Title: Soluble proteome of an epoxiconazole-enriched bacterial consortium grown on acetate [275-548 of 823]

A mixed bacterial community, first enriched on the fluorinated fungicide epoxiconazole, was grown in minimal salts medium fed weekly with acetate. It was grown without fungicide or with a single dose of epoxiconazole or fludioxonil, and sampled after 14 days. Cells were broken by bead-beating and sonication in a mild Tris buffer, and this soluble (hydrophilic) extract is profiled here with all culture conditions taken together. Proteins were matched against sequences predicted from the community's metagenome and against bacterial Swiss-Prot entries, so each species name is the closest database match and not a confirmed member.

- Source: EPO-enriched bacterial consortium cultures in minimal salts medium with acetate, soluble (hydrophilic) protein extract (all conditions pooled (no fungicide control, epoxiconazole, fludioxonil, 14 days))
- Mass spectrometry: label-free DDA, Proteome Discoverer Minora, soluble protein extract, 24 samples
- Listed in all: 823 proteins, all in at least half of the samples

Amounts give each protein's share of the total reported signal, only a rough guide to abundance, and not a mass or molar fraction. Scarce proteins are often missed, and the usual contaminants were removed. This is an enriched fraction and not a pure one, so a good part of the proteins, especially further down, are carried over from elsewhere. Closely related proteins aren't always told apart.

symbol	name	matched species	abundance (%)	found in
pyrH	Uridylate kinase	Albidiferax ferrireducens	0.035	24/24
groEL	Chaperonin GroEL	Dinoroseobacter shibae	0.035	24/24
argG	Argininosuccinate synthase	Acidovorax sp.	0.035	24/24
acpP	Acyl carrier protein	Aliarcobacter butzleri	0.035	24/24
gatA	Glutamyl-tRNA(Gln) amidotransferase subunit A	Marinobacter nauticus	0.034	24/24
tuf1	Elongation factor Tu	Sinorhizobium medicae	0.034	19/24
dnaK	Chaperone protein DnaK	Delftia acidovorans	0.033	23/24
rpsE	Small ribosomal subunit protein uS5	Delftia acidovorans	0.033	24/24
htpG	Chaperone protein HtpG	Ralstonia nicotianae	0.033	24/24
rplE	Large ribosomal subunit protein uL5	Acidovorax ebreus	0.032	24/24
katG	Catalase-peroxidase	Ralstonia pickettii	0.032	24/24
serC	Phosphoserine aminotransferase	Delftia acidovorans	0.032	24/24
rplL	Large ribosomal subunit protein bL12	Rhodospirillum rubrum	0.032	23/24
argB	Acetylglutamate kinase	Paracidovorax citrulli	0.031	24/24
tsf	Elongation factor Ts	Aliarcobacter butzleri	0.031	24/24
rplR	Large ribosomal subunit protein uL18	Methylobacillus flagellatus	0.031	24/24
atpG	ATP synthase gamma chain	Aliarcobacter butzleri	0.031	24/24
fusA	Elongation factor G	Aliarcobacter butzleri	0.031	24/24
oprF	Outer membrane porin F	Pseudomonas aeruginosa	0.031	24/24
groEL	Chaperonin GroEL	Desulfovibrio desulfuricans	0.03	24/24
rho	Transcription termination factor Rho	Xylella fastidiosa	0.03	24/24
acoD	Acetaldehyde dehydrogenase 2	Cupriavidus necator	0.03	24/24
groEL	Chaperonin GroEL	Magnetococcus marinus	0.03	24/24
aroC	Chorismate synthase	Acidovorax ebreus	0.03	24/24
leuS	Leucine--tRNA ligase	Acidovorax sp.	0.03	24/24
tig	Trigger factor	Methylobacillus flagellatus	0.029	24/24
clpB	Chaperone protein ClpB	Nitrosomonas europaea	0.029	24/24
metE	5-methyltetrahydropteroyltriglutamate--homocysteine methyltransferase	Alkalilimnicola ehrlichii	0.029	24/24
gatA	Glutamyl-tRNA(Gln) amidotransferase subunit A	Methylobacillus flagellatus	0.029	24/24
tsf	Elongation factor Ts	Methylobacillus flagellatus	0.028	24/24
rpsK	Small ribosomal subunit protein uS11	Dechloromonas aromatica	0.028	24/24
pnp	Polyribonucleotide nucleotidyltransferase	Albidiferax ferrireducens	0.028	24/24
rpsJ	Small ribosomal subunit protein uS10	Sulfurimonas denitrificans	0.028	24/24
aapJ	General L-amino acid-binding periplasmic protein AapJ	Rhizobium johnstonii	0.027	24/24
hisS	Histidine--tRNA ligase	Acidovorax sp.	0.027	24/24
groES	Co-chaperonin GroES	Rickettsia bellii	0.027	24/24
gatB	Aspartyl/glutamyl-tRNA(Asn/Gln) amidotransferase subunit B	Thiobacillus denitrificans	0.027	23/24
glgC	Glucose-1-phosphate adenylyltransferase	Methylobacillus flagellatus	0.026	24/24
dnaJ	Chaperone protein DnaJ	Methylobacillus flagellatus	0.026	24/24
der	GTPase Der	Ralstonia pickettii	0.026	24/24
pyrB	Aspartate carbamoyltransferase catalytic subunit	Acidovorax sp.	0.025	23/24
tufA	Elongation factor Tu	Rhizobium radiobacter	0.025	24/24
hpd	4-hydroxyphenylpyruvate dioxygenase	Pseudomonas sp.	0.025	24/24
rplP	Large ribosomal subunit protein uL16	Aliarcobacter butzleri	0.025	24/24
trpD	Anthranilate phosphoribosyltransferase	Delftia acidovorans	0.025	24/24
adk	Adenylate kinase	Methylobacillus flagellatus	0.025	24/24
eno	Enolase	Burkholderia ambifaria	0.024	23/24
glmS	Glutamine--fructose-6-phosphate aminotransferase [isomerizing]	Ralstonia nicotianae	0.024	24/24
ahcY	Adenosylhomocysteinase	Myxococcus xanthus	0.024	24/24
rpsM	Small ribosomal subunit protein uS13	Methylobacillus flagellatus	0.024	24/24
icd	Isocitrate dehydrogenase [NADP]	Sphingobium yanoikuyae	0.024	24/24
alaS	Alanine--tRNA ligase	Delftia acidovorans	0.024	24/24
guaA	GMP synthase [glutamine-hydrolyzing]	Methylibium petroleiphilum	0.024	24/24
boh	1-butanol dehydrogenase (quinone)	Thauera butanivorans	0.024	23/24
rplP	Large ribosomal subunit protein uL16	Methylobacillus flagellatus	0.024	24/24
Ajs_0357	Putative glutamate--cysteine ligase 2	Acidovorax sp.	0.023	24/24
rpmC	Large ribosomal subunit protein uL29	Aliarcobacter butzleri	0.023	24/24
argS	Arginine--tRNA ligase	Paracidovorax citrulli	0.023	24/24
atpD	ATP synthase subunit beta	Geobacter sulfurreducens	0.023	24/24
prpC	2-methylcitrate synthase	Cupriavidus necator	0.023	20/24
lepA	Elongation factor 4	Paracidovorax citrulli	0.022	24/24
pheS	Phenylalanine--tRNA ligase alpha subunit	Delftia acidovorans	0.022	24/24
cysS	Cysteine--tRNA ligase	Delftia acidovorans	0.022	24/24
lysS	Lysine--tRNA ligase	Variovorax paradoxus	0.022	24/24
rpmD	Large ribosomal subunit protein uL30	Rhodospirillum rubrum	0.021	24/24
icd	Isocitrate dehydrogenase [NADP]	Azotobacter vinelandii	0.021	24/24
rpsM	Small ribosomal subunit protein uS13	Campylobacter curvus	0.021	24/24
rpsO	Small ribosomal subunit protein uS15	Methylobacillus flagellatus	0.021	23/24
dnaK	Chaperone protein DnaK	Verminephrobacter eiseniae	0.021	24/24
yeaG	Serine/threonine kinase YeaG	Escherichia coli	0.021	24/24
ffsA	Formylmethanofuran--tetrahydromethanopterin formyltransferase	Methylobacillus flagellatus	0.02	23/24
tal	Transaldolase	Methylobacillus flagellatus	0.02	23/24
rplF	Large ribosomal subunit protein uL6	Campylobacter lari	0.02	22/24
alaS	Alanine--tRNA ligase	Desulfotalea psychrophila	0.02	24/24
dnaK	Chaperone protein DnaK	Geobacter metallireducens	0.02	24/24
groEL	Chaperonin GroEL	Klebsiella pneumoniae	0.02	23/24
atpD	ATP synthase subunit beta	Sphingopyxis alaskensis	0.02	20/24
folE2	GTP cyclohydrolase FolE2	Methylobacillus flagellatus	0.02	24/24
rplK	Large ribosomal subunit protein uL11	Aliarcobacter butzleri	0.02	24/24
atpG	ATP synthase gamma chain	Methylobacillus flagellatus	0.02	22/24
atpD	ATP synthase subunit beta	Streptococcus agalactiae	0.019	24/24
acnM	Aconitate hydratase A	Cupriavidus necator	0.019	24/24
purT	Formate-dependent phosphoribosylglycinamide formyltransferase	Delftia acidovorans	0.019	24/24
rho	Transcription termination factor Rho	Chromobacterium violaceum	0.019	24/24
hslU	ATP-dependent protease ATPase subunit HslU	Paracidovorax citrulli	0.018	22/24
hemL	Glutamate-1-semialdehyde 2,1-aminomutase	Nocardioides sp.	0.018	23/24
bipA	Large ribosomal subunit assembly factor BipA	Haemophilus influenzae	0.018	24/24
mop	Aldehyde oxidoreductase	Megalodesulfovibrio gigas	0.018	24/24
hisZ	ATP phosphoribosyltransferase regulatory subunit	Delftia acidovorans	0.017	24/24
hprK	HPr kinase/phosphorylase	Delftia acidovorans	0.017	23/24
rpsC	Small ribosomal subunit protein uS3	Aliarcobacter butzleri	0.017	24/24
recA	Protein RecA	Methylobacillus flagellatus	0.017	24/24
lon	Lon protease	Shigella dysenteriae	0.017	24/24
rpmC	Large ribosomal subunit protein uL29	Methylobacillus flagellatus	0.017	23/24
tig	Trigger factor	Aliarcobacter butzleri	0.017	24/24
pyrG	CTP synthase	Paracidovorax citrulli	0.017	24/24
rpoC	DNA-directed RNA polymerase subunit beta'	Bordetella avium	0.017	24/24
clpB	Chaperone protein ClpB	Neisseria meningitidis	0.017	23/24
rplL	Large ribosomal subunit protein bL12	Cytophaga hutchinsonii	0.016	24/24
yhdZ	Uncharacterized amino-acid ABC transporter ATP-binding protein YhdZ	Escherichia coli	0.016	23/24
glnB	Nitrogen regulatory protein P-II	Rhizobium meliloti	0.016	24/24
dnaK	Chaperone protein DnaK	Methylorubrum extorquens	0.016	24/24
leuB	3-isopropylmalate dehydrogenase	Ralstonia nicotianae	0.016	22/24
recA	Protein RecA	Mannheimia haemolytica	0.016	24/24
frcB	Fructose import binding protein FrcB	Rhizobium meliloti	0.016	24/24
thrS	Threonine--tRNA ligase	Polaromonas naphthalenivorans	0.016	24/24
rplL	Large ribosomal subunit protein bL12	Stutzerimonas stutzeri	0.015	17/24
der	GTPase Der	Delftia acidovorans	0.015	24/24
uvrA	UvrABC system protein A	Neisseria gonorrhoeae	0.015	23/24
glmM	Phosphoglucosamine mutase	Acidovorax ebreus	0.015	22/24
ilvC	Ketol-acid reductoisomerase (NADP(+))	Aromatoleum aromaticum	0.015	18/24
rpmD	Large ribosomal subunit protein uL30	Methylobacillus flagellatus	0.015	24/24
serC	Phosphoserine aminotransferase	Polaromonas sp.	0.015	23/24
htpG	Chaperone protein HtpG	Acinetobacter baylyi	0.015	24/24
tuf	Elongation factor Tu	Porphyromonas gingivalis	0.015	24/24
hisA	1-(5-phosphoribosyl)-5-[(5-phosphoribosylamino)methylideneamino] imidazole-4-carboxamide isomerase	Polynucleobacter necessarius	0.015	24/24
lldD	L-lactate dehydrogenase	Haemophilus influenzae	0.015	24/24
dnaK	Chaperone protein DnaK	Sulfurimonas denitrificans	0.015	19/24
lpd	Dihydrolipoyl dehydrogenase	Pseudomonas fluorescens	0.015	24/24
mscL	Large-conductance mechanosensitive channel	Methylobacillus flagellatus	0.014	24/24
rpoA	DNA-directed RNA polymerase subunit alpha	Aliarcobacter butzleri	0.014	24/24
atpA	ATP synthase subunit alpha	Methylocella silvestris	0.014	23/24
folD	Bifunctional protein FolD	Delftia acidovorans	0.014	24/24
tufA	Elongation factor Tu	Pseudomonas aeruginosa	0.014	24/24
ychF	Ribosome-binding ATPase YchF	Haemophilus ducreyi	0.014	24/24
rplA	Large ribosomal subunit protein uL1	Enterococcus faecalis	0.014	24/24
engB	Probable GTP-binding protein EngB	Methylobacillus flagellatus	0.014	24/24
leuA	2-isopropylmalate synthase	Paracidovorax citrulli	0.014	24/24
groEL	Chaperonin GroEL	Paraburkholderia phymatum	0.014	21/24
atpA	ATP synthase subunit alpha	Delftia acidovorans	0.014	24/24
rpsG	Small ribosomal subunit protein uS7	Hydrogenovibrio crunogenus	0.014	24/24
infB	Translation initiation factor IF-2	Methylobacillus flagellatus	0.014	23/24
fabH	Beta-ketoacyl-[acyl-carrier-protein] synthase III	Verminephrobacter eiseniae	0.014	24/24
leuD	3-isopropylmalate dehydratase small subunit	Cupriavidus pinatubonensis	0.013	24/24
rpsP	Small ribosomal subunit protein bS16	Delftia acidovorans	0.013	22/24
dcd	dCTP deaminase	Acidovorax sp.	0.013	23/24
metE	5-methyltetrahydropteroyltriglutamate--homocysteine methyltransferase	Thiobacillus denitrificans	0.013	24/24
actP	Cation/acetate symporter ActP	Yersinia pseudotuberculosis	0.013	19/24
pyrF	Orotidine 5'-phosphate decarboxylase	Delftia acidovorans	0.013	24/24
dnaK	Chaperone protein DnaK	Methylibium petroleiphilum	0.013	24/24
glmS	Glutamine--fructose-6-phosphate aminotransferase [isomerizing]	Legionella pneumophila	0.013	23/24
putA	Bifunctional protein PutA	Salmonella typhimurium	0.013	16/24
hfq	RNA-binding protein Hfq	Bordetella bronchiseptica	0.013	23/24
argF	Ornithine carbamoyltransferase	Dechloromonas aromatica	0.013	23/24
pnp	Polyribonucleotide nucleotidyltransferase	Rhizobium johnstonii	0.012	24/24
gpmA	2,3-bisphosphoglycerate-dependent phosphoglycerate mutase	Methylibium petroleiphilum	0.012	23/24
prfB	Peptide chain release factor 2	Acidovorax sp.	0.012	24/24
glyS	Glycine--tRNA ligase beta subunit	Delftia acidovorans	0.012	24/24
tuf	Elongation factor Tu	Pediococcus pentosaceus	0.012	24/24
rpoC	DNA-directed RNA polymerase subunit beta'	Burkholderia vietnamiensis	0.012	13/24
proS	Proline--tRNA ligase	Nitrosospira multiformis	0.012	24/24
purM	Phosphoribosylformylglycinamidine cyclo-ligase	Polaromonas sp.	0.012	24/24
rplM	Large ribosomal subunit protein uL13	Methylobacillus flagellatus	0.012	24/24
argG	Argininosuccinate synthase	Aliarcobacter butzleri	0.012	24/24
R03301	Probable sugar-binding periplasmic protein	Rhizobium meliloti	0.012	24/24
leuC	3-isopropylmalate dehydratase large subunit	Acidovorax ebreus	0.012	24/24
rplW	Large ribosomal subunit protein uL23	Methylobacillus flagellatus	0.012	24/24
rplL	Large ribosomal subunit protein bL12	Zymomonas mobilis	0.012	23/24
cysA	Sulfate/thiosulfate import ATP-binding protein CysA	Acinetobacter baylyi	0.011	24/24
Daci_4781	Nucleotide-binding protein Daci_4781	Delftia acidovorans	0.011	22/24
napA	Periplasmic nitrate reductase	Bradyrhizobium sp.	0.011	20/24
efp	Elongation factor P	Delftia acidovorans	0.011	24/24
tuf	Elongation factor Tu	Carsonella ruddii	0.011	24/24
groEL	Chaperonin GroEL	Clostridium botulinum	0.011	22/24
sucC	Succinate--CoA ligase [ADP-forming] subunit beta	Rhodospirillum centenum	0.011	20/24
hisB	Imidazoleglycerol-phosphate dehydratase	Aminomonas aminovorus	0.011	23/24
rpsJ	Small ribosomal subunit protein uS10	Methylobacillus flagellatus	0.01	24/24
rpoC	DNA-directed RNA polymerase subunit beta'	Pseudomonas paraeruginosa	0.01	22/24
metE	5-methyltetrahydropteroyltriglutamate--homocysteine methyltransferase	Burkholderia vietnamiensis	0.01	22/24
rpoC	DNA-directed RNA polymerase subunit beta'	Aromatoleum aromaticum	0.01	24/24
rplS	Large ribosomal subunit protein bL19	Allorhizobium ampelinum	0.01	24/24
proA	Gamma-glutamyl phosphate reductase	Methylobacillus flagellatus	0.01	23/24
atpH	ATP synthase subunit delta	Methylobacillus flagellatus	0.0099	21/24
guaA	GMP synthase [glutamine-hydrolyzing]	Neisseria meningitidis	0.0099	24/24
rplB	Large ribosomal subunit protein uL2	Sulfurovum sp.	0.0097	23/24
susC	TonB-dependent receptor SusC	Bacteroides thetaiotaomicron	0.0096	24/24
dnaK	Chaperone protein DnaK	Lactobacillus johnsonii	0.0096	17/24
alaS	Alanine--tRNA ligase	Paracidovorax citrulli	0.0096	24/24
atpD	ATP synthase subunit beta	Nitratiruptor sp.	0.0095	24/24
purT	Formate-dependent phosphoribosylglycinamide formyltransferase	Mycolicibacterium gilvum	0.0095	24/24
rpoC	DNA-directed RNA polymerase subunit beta'	Albidiferax ferrireducens	0.0095	23/24
thrS	Threonine--tRNA ligase	Acidovorax sp.	0.0095	24/24
atpD	ATP synthase subunit beta	Rhizobium etli	0.0093	24/24
dnaK	Chaperone protein DnaK	Thiobacillus denitrificans	0.0093	22/24
glmM	Phosphoglucosamine mutase	Polynucleobacter asymbioticus	0.0093	23/24
groEL	Chaperonin GroEL	Azotobacter vinelandii	0.0093	24/24
hisD	Histidinol dehydrogenase	Nitrosomonas europaea	0.0091	22/24
fusA	Elongation factor G	Trichlorobacter lovleyi	0.0091	24/24
apt	Adenine phosphoribosyltransferase	Acidovorax sp.	0.009	23/24
secA	Protein translocase subunit SecA	Paracidovorax citrulli	0.009	21/24
fhs	Formate--tetrahydrofolate ligase	Desulforapulum autotrophicum	0.0089	23/24
tuf	Elongation factor Tu	Symbiobacterium thermophilum	0.0089	24/24
adk	Adenylate kinase	Colwellia psychrerythraea	0.0089	24/24
rplL	Large ribosomal subunit protein bL12	Flavobacterium psychrophilum	0.0089	22/24
aspS	Aspartate--tRNA(Asp/Asn) ligase	Acidovorax ebreus	0.0088	24/24
trpA	Tryptophan synthase alpha chain	Delftia acidovorans	0.0088	24/24
proS	Proline--tRNA ligase	Acidovorax ebreus	0.0088	24/24
acsA	Acetyl-coenzyme A synthetase	Bradyrhizobium sp.	0.0085	21/24
prlC	Oligopeptidase A	Haemophilus influenzae	0.0083	24/24
pmdD	2-pyrone-4,6-dicarbaxylate hydrolase	Comamonas testosteroni	0.0083	23/24
pgi	Glucose-6-phosphate isomerase	Methylobacillus flagellatus	0.0083	23/24
leuC	3-isopropylmalate dehydratase large subunit	Paracidovorax citrulli	0.0081	24/24
infB	Translation initiation factor IF-2	Neisseria gonorrhoeae	0.0081	24/24
glyQ	Glycine--tRNA ligase alpha subunit	Methylobacillus flagellatus	0.008	24/24
rpsS	Small ribosomal subunit protein uS19	Verminephrobacter eiseniae	0.0079	23/24
murA	UDP-N-acetylglucosamine 1-carboxyvinyltransferase	Delftia acidovorans	0.0078	24/24
pnp	Polyribonucleotide nucleotidyltransferase	Neisseria gonorrhoeae	0.0078	23/24
rplW	Large ribosomal subunit protein uL23	Stenotrophomonas maltophilia	0.0078	24/24
argG	Argininosuccinate synthase	Pseudomonas putida	0.0077	17/24
aceE	Pyruvate dehydrogenase E1 component	Haemophilus influenzae	0.0076	18/24
nuoK	NADH-quinone oxidoreductase subunit K	Paracidovorax citrulli	0.0076	24/24
rplE	Large ribosomal subunit protein uL5	Psychromonas ingrahamii	0.0076	23/24
tuf	Elongation factor Tu	Francisella tularensis	0.0075	24/24
rpoC	DNA-directed RNA polymerase subunit beta'	Rhodospirillum centenum	0.0074	23/24
pstB	Phosphate import ATP-binding protein PstB	Methylobacillus flagellatus	0.0074	20/24
sucC	Succinate--CoA ligase [ADP-forming] subunit beta	Methylobacillus flagellatus	0.0073	22/24
rpmB	Large ribosomal subunit protein bL28	Dechloromonas aromatica	0.0072	23/24
rplC	Large ribosomal subunit protein uL3	Agrobacterium fabrum	0.0072	24/24
hslU	ATP-dependent protease ATPase subunit HslU	Pseudoalteromonas atlantica	0.0072	24/24
rplL	Large ribosomal subunit protein bL12	Paramagnetospirillum magneticum	0.0071	24/24
atpD	ATP synthase subunit beta	Helicobacter hepaticus	0.0071	23/24
infB	Translation initiation factor IF-2	Aliarcobacter butzleri	0.007	23/24
pnp	Polyribonucleotide nucleotidyltransferase	Xanthomonas oryzae	0.007	19/24
atpD	ATP synthase subunit beta	Haemophilus influenzae	0.007	18/24
thrC	Threonine synthase	Methylobacillus glycogenes	0.007	22/24
rpsD	Small ribosomal subunit protein uS4	Nautilia profundicola	0.007	13/24
atpA	ATP synthase subunit alpha	Desulfovibrio desulfuricans	0.0069	24/24
rpoB	DNA-directed RNA polymerase subunit beta	Pseudoalteromonas atlantica	0.0069	24/24
groEL	Chaperonin GroEL	Allochromatium vinosum	0.0069	23/24
plsX	Phosphate acyltransferase	Aliarcobacter butzleri	0.0068	22/24
iscS	Cysteine desulfurase IscS	Methylococcus capsulatus	0.0068	22/24
rpoB	DNA-directed RNA polymerase subunit beta	Rhodospirillum centenum	0.0066	21/24
dnaK	Chaperone protein DnaK	Bordetella avium	0.0066	19/24
groEL1	Chaperonin GroEL 1	Bradyrhizobium sp.	0.0066	24/24
cysN	Sulfate adenylyltransferase subunit 1	Salmonella gallinarum	0.0066	23/24
rplL	Large ribosomal subunit protein bL12	Phocaeicola vulgatus	0.0065	23/24
guaB	Inosine-5'-monophosphate dehydrogenase	Rhizobium tropici	0.0065	24/24
groEL1	Chaperonin GroEL 1	Chromobacterium violaceum	0.0065	24/24
pepA	Probable cytosol aminopeptidase	Methylobacillus flagellatus	0.0065	24/24
gdhA	NADP-specific glutamate dehydrogenase	Haemophilus influenzae	0.0064	24/24
pyrD	Dihydroorotate dehydrogenase (quinone)	Delftia acidovorans	0.0064	24/24
leuS	Leucine--tRNA ligase	Delftia acidovorans	0.0064	20/24
clpX	ATP-dependent Clp protease ATP-binding subunit ClpX	Paracidovorax citrulli	0.0063	24/24
dnaK	Chaperone protein DnaK	Wolinella succinogenes	0.0063	20/24
purC	Phosphoribosylaminoimidazole-succinocarboxamide synthase	Methylobacillus flagellatus	0.0063	22/24
rpsA	Small ribosomal subunit protein bS1	Rhodopseudomonas palustris	0.0063	23/24
mdh	Malate dehydrogenase	Chelativorans sp.	0.0063	23/24
dxs	1-deoxy-D-xylulose-5-phosphate synthase	Acidovorax ebreus	0.0062	24/24
nrdA	Ribonucleoside-diphosphate reductase 1 subunit alpha	Salmonella typhimurium	0.0062	18/24
nusB	Transcription antitermination protein NusB	Methylobacillus flagellatus	0.0062	24/24
nusB	Transcription antitermination protein NusB	Variovorax paradoxus	0.0062	21/24
plsY	Glycerol-3-phosphate acyltransferase	Methylobacillus flagellatus	0.006	17/24
tuf1	Elongation factor Tu	Xanthomonas euvesicatoria	0.006	24/24
proS	Proline--tRNA ligase	Bordetella bronchiseptica	0.006	24/24
pyrG	CTP synthase	Thiobacillus denitrificans	0.006	23/24
pgk	Phosphoglycerate kinase	Methylobacillus flagellatus	0.0059	23/24
rpoA	DNA-directed RNA polymerase subunit alpha	Verminephrobacter eiseniae	0.0059	16/24
groEL	Chaperonin GroEL	Janthinobacterium sp.	0.0059	24/24
dapE	Succinyl-diaminopimelate desuccinylase	Acidovorax ebreus	0.0058	22/24
rplS	Large ribosomal subunit protein bL19	Rhodospirillum centenum	0.0057	21/24
clpA	ATP-dependent Clp protease ATP-binding subunit ClpA	Escherichia coli	0.0057	18/24
atpG	ATP synthase gamma chain	Dechloromonas aromatica	0.0057	21/24
aspS	Aspartate--tRNA(Asp/Asn) ligase	Paracidovorax citrulli	0.0057	18/24
rmlA	Glucose-1-phosphate thymidylyltransferase	Escherichia coli	0.0056	18/24
Dtpsy_1793	Probable 5-dehydro-4-deoxyglucarate dehydratase	Acidovorax ebreus	0.0056	24/24
rpoC	DNA-directed RNA polymerase subunit beta'	Methylibium petroleiphilum	0.0056	21/24
fusA	Elongation factor G	Nitratiruptor sp.	0.0055	23/24
gltX	Glutamate--tRNA ligase	Acidovorax sp.	0.0055	22/24
rplC	Large ribosomal subunit protein uL3	Paraburkholderia phymatum	0.0055	17/24
clpB	Chaperone protein ClpB	Vibrio vulnificus	0.0054	24/24
thiC	Phosphomethylpyrimidine synthase	Polaromonas sp.	0.0054	22/24
atpD	ATP synthase subunit beta	Symbiobacterium thermophilum	0.0053	19/24
atpG	ATP synthase gamma chain	Acidovorax ebreus	0.0053	24/24
tig	Trigger factor	Variovorax paradoxus	0.0052	23/24